== araF L-arabinose-binding periplasmic protein in Escherichia coli [P02924] ==

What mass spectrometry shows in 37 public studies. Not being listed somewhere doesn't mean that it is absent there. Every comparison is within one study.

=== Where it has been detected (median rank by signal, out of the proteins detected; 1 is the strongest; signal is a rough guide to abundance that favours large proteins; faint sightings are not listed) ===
• cultured cells [rank 850 of 1900 (33 studies, middle half 680 to 1200)]
• cultured cells (Escherichia coli with Piromyces finnis) [rank 970 of 1600 (1 study)]
• cultured cells (Escherichia coli with Escherichia phage hildybeyeler) [rank 1200 of 2400 (1 study)]
• biofilm [rank 1100 of 2100 (2 studies, 850 to 1400)]

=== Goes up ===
• Escherichia coli K-12 MG1655 cells grown in Gutnick minimal medium and nitrogen-starved for 24 h | hfq deletion vs wild type | 2.7x (n=3)
• engineered formatotrophic Escherichia coli K4 strains | K4M* strain vs K4e parental strain | 1.6x (n=3)
• engineered formatotrophic Escherichia coli K4 strains | evolved K4Me1 vs K4e parental strain | 1.6x (n=3)
• engineered formatotrophic Escherichia coli K4 strains | evolved K4Me2 vs K4e parental strain | 1.9x (n=3)
• Escherichia coli K-12 MG1655 cells in late stationary phase LB culture | tsp deletion vs wild type | 3x (n=3)

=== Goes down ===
• Escherichia coli W3110 Δrha cells carrying a rhamnose-inducible expression vector, grown in LB | periplasmic hGH production (Hbp signal peptide) vs empty vector | quantified only in empty vector (n=3)
• Escherichia coli W3110 Δrha cells carrying a rhamnose-inducible expression vector, grown in LB | periplasmic hGH production (OmpA signal peptide) vs empty vector | quantified only in empty vector (n=3)
• Escherichia coli W3110 Δrha cells carrying a rhamnose-inducible expression vector, grown in LB | periplasmic hGH production (PhoA signal peptide) vs empty vector | quantified only in empty vector (n=3)
• Escherichia coli K-12 MG1655 cells grown in MOPS glucose minimal medium | aerobic vs anaerobic growth, wild type | 4x (n=3)
• Escherichia coli K-12 cells growing in LB | 90 min outgrowth vs stationary phase (0 min) | 6.5x (n=2)
• Escherichia coli ATCC 25922 grown to early stationary phase in Mueller-Hinton broth | nitroxoline-resistant mutant M1 vs wild type | 3.1x (n=4)
• Escherichia coli ATCC 25922 grown to early stationary phase in Mueller-Hinton broth | nitroxoline-resistant mutant M7 vs wild type | 3.1x (n=4)
• Escherichia coli K-12 MG1655 cultures | lon E240K suppressor vs rnpA49 parent, both at 30 C | 1.8x (n=2)
• Escherichia coli K-12 MG1655 cultures | lon E240K suppressor vs rnpA49 parent, both at 40 C | 1.7x (n=2)
• Escherichia coli ATCC 25922 cells grown in LB to early stationary phase | corramycin (0.125x MIC) vs DMSO | 4.2x (n=4)
• Escherichia coli BW25113 cells grown in Mueller Hinton broth, exponential phase | tolC ybjP double deletion vs wild type, exponential phase | 1.7x (n=3)